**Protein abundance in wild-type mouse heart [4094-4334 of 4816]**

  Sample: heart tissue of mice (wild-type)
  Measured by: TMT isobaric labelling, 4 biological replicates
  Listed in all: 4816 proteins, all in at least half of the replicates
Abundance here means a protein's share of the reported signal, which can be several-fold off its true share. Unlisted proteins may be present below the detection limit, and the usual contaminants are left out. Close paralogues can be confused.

| Gene | Abundance (ppm) |
| --- | --- |
| Cwc27 | 2.6 |
| Ythdf2 | 2.5 |
| Bysl | 2.5 |
| Alg5 | 2.5 |
| Igkv8-30 | 2.5 |
| Dmac2 | 2.5 |
| Cdkn2c | 2.5 |
| Pkia | 2.5 |
| Eif4ebp1 | 2.5 |
| Brd4 | 2.5 |
| Polr2g | 2.5 |
| Nat2 | 2.5 |
| Sh3gl3 | 2.5 |
| TCAIM | 2.5 |
| Sf3b6 | 2.5 |
| Acsl4 | 2.5 |
| Cog5 | 2.5 |
| Erlin1 | 2.5 |
| Ca14 | 2.5 |
| Tbl2 | 2.5 |
| Sp100/Csprs | 2.5 |
| Ulk3 | 2.5 |
| Dtd2 | 2.5 |
| Pik3r4 | 2.5 |
| Tbc1d5 | 2.5 |
| Corin | 2.5 |
| Ceacam1 | 2.5 |
| Nt5m | 2.5 |
| Ncam2 | 2.5 |
| Xpot | 2.5 |
| P10404 | 2.5 |
| Sephs2 | 2.5 |
| Znf326 | 2.5 |
| Kif3a | 2.5 |
| Abhd12 | 2.4 |
| Tgfb2 | 2.4 |
| Engase | 2.4 |
| Sult4a1 | 2.4 |
| Ighv1-39 | 2.4 |
| Cdc23 | 2.4 |
| Slain2 | 2.4 |
| Rabgap1 | 2.4 |
| Pcdh7 | 2.4 |
| Thoc5 | 2.4 |
| Pafah1b3 | 2.4 |
| Nck2 | 2.4 |
| Arvcf | 2.4 |
| Fntb | 2.4 |
| Strip1 | 2.4 |
| Hmgcs2 | 2.4 |
| Pigs | 2.4 |
| Tbl1xr1 | 2.4 |
| Tbc1d22a | 2.4 |
| Hdhd3 | 2.4 |
| Tnpo2 | 2.4 |
| Pnn | 2.4 |
| Chl1 | 2.4 |
| Akap7 | 2.4 |
| Dcaf6 | 2.4 |
| Slc2a1 | 2.4 |
| Tor1a | 2.4 |
| Cdk4 | 2.4 |
| Sec24a | 2.4 |
| Ubl5 | 2.4 |
| Eif2ak2 | 2.4 |
| Sfxn1 | 2.4 |
| Syngr3 | 2.3 |
| Nup107 | 2.3 |
| Ccdc91 | 2.3 |
| Ube3c | 2.3 |
| Vps52 | 2.3 |
| Pex3 | 2.3 |
| Nudt18 | 2.3 |
| Fcer1g | 2.3 |
| Snx17 | 2.3 |
| Ppp4r1 | 2.3 |
| Cggbp1 | 2.3 |
| Ccdc12 | 2.3 |
| Cnpy4 | 2.3 |
| Cnst | 2.3 |
| Slc43a1 | 2.3 |
| Rbm17 | 2.3 |
| Numbl | 2.3 |
| Col5a1/Col11a1 | 2.3 |
| Poglut3 | 2.3 |
| Ttc39b | 2.3 |
| Casp8 | 2.3 |
| Ppp1r14a | 2.3 |
| Krt19 | 2.3 |
| Xpo5 | 2.3 |
| Shc1 | 2.3 |
| Csad | 2.3 |
| Slc35f6 | 2.3 |
| Vkorc1l1 | 2.3 |
| Atp9a | 2.3 |
| Cog4 | 2.3 |
| Ap4e1 | 2.3 |
| Ube3b | 2.3 |
| Trappc9 | 2.3 |
| Kif2a | 2.3 |
| Tbc1d10b | 2.3 |
| Carnmt1 | 2.3 |
| Exosc9 | 2.3 |
| Lims2 | 2.2 |
| Hectd3 | 2.2 |
| Upp1 | 2.2 |
| Gnb4 | 2.2 |
| Vps26c | 2.2 |
| Myo18b | 2.2 |
| Fcgr1 | 2.2 |
| Mapk12 | 2.2 |
| Srrm2 | 2.2 |
| Ash2l | 2.2 |
| Fcgr2/Fcgr3 | 2.2 |
| Mvb12a | 2.2 |
| Lman2l | 2.2 |
| Ddhd2 | 2.2 |
| F11r | 2.2 |
| Gnb5 | 2.2 |
| Mta1/Mta3 | 2.2 |
| Tbl3 | 2.2 |
| Micu2 | 2.2 |
| Tsen34 | 2.2 |
| Phyhipl | 2.2 |
| Unc45a | 2.2 |
| Hacd3 | 2.2 |
| Ranbp2 | 2.2 |
| Ctsh | 2.2 |
| Cbfb | 2.2 |
| Srxn1 | 2.2 |
| Dlgap4 | 2.2 |
| Gpc4 | 2.1 |
| Rbm4b/Rbm4 | 2.1 |
| Ctbs | 2.1 |
| S100a16 | 2.1 |
| Usp39 | 2.1 |
| Dcaf11 | 2.1 |
| Hmg20a | 2.1 |
| Adgrl2 | 2.1 |
| Rgs10 | 2.1 |
| Abca8b | 2.1 |
| Lipt2 | 2.1 |
| Rpl22l1 | 2.1 |
| Pglyrp2 | 2.1 |
| Dph5 | 2.1 |
| Stx2 | 2.1 |
| Srsf11 | 2.1 |
| Dlg4 | 2.1 |
| Osbpl6 | 2.1 |
| Fdx2 | 2.1 |
| Tbc1d24 | 2.1 |
| Stk38l | 2.1 |
| Stard10 | 2 |
| Cad | 2 |
| Ano10 | 2 |
| Gnai1 | 2 |
| Prpf39 | 2 |
| Lifr | 2 |
| Mrm3 | 2 |
| Wdr7 | 2 |
| Aldh1a2 | 2 |
| Colec12 | 2 |
| Borcs6 | 2 |
| Thumpd3 | 2 |
| Odr4 | 2 |
| Igf2bp2 | 2 |
| Hmgcs1 | 2 |
| Cpsf2 | 2 |
| Ssr3 | 2 |
| Kif1a | 2 |
| Q99KU6 | 2 |
| Tarbp2 | 2 |
| Tor1b | 2 |
| Gfod1 | 2 |
| Rabggtb | 2 |
| Loxl3 | 2 |
| Ggps1 | 2 |
| Mtmr6 | 2 |
| Rapgef2 | 2 |
| Adpgk | 2 |
| Slc6a11 | 2 |
| Cab39l | 2 |
| Nubp2 | 2 |
| Spg21 | 2 |
| Dnajc2 | 2 |
| Ankfy1 | 2 |
| Synrg | 1.9 |
| Atp2b2 | 1.9 |
| Slc12a4 | 1.9 |
| Usp28 | 1.9 |
| Gigyf2 | 1.9 |
| Ark2n | 1.9 |
| Sphk2 | 1.9 |
| Srpk3 | 1.9 |
| Mtmr1 | 1.9 |
| Exosc6 | 1.9 |
| Hmgn3 | 1.9 |
| Cul4b | 1.9 |
| Stx8 | 1.9 |
| Mms19 | 1.9 |
| Mrps17 | 1.9 |
| Ppip5k1 | 1.9 |
| Col3a1 | 1.9 |
| Samd9l | 1.9 |
| Lpgat1 | 1.9 |
| Mapkapk3 | 1.9 |
| Rmnd5a | 1.9 |
| Ncoa5 | 1.9 |
| Sumf2 | 1.9 |
| Ankrd13a | 1.9 |
| Ypel5 | 1.9 |
| Lyve1 | 1.9 |
| Rpp30 | 1.9 |
| Xrcc6 | 1.9 |
| Irf2bpl | 1.9 |
| Phospho2 | 1.9 |
| Asap2 | 1.9 |
| Hfe | 1.8 |
| Mkln1 | 1.8 |
| Use1 | 1.8 |
| Lxn | 1.8 |
| Tmem38b | 1.8 |
| Uck2 | 1.8 |
| Sntb1 | 1.8 |
| Ube2g1 | 1.8 |
| Ubr1 | 1.8 |
| Papss1 | 1.8 |
| P01666 | 1.8 |
| Kct2 | 1.8 |
| Rangrf | 1.8 |
| Serpine1 | 1.8 |
| Wdr75 | 1.8 |
| Aar2 | 1.8 |
| Trim32 | 1.8 |
| Plcb3 | 1.8 |
| Ptprc | 1.8 |
| Psme3ip1 | 1.8 |
| Sema7a | 1.8 |
| Ptcd1 | 1.8 |
| Gas7 | 1.8 |
| Aida | 1.8 |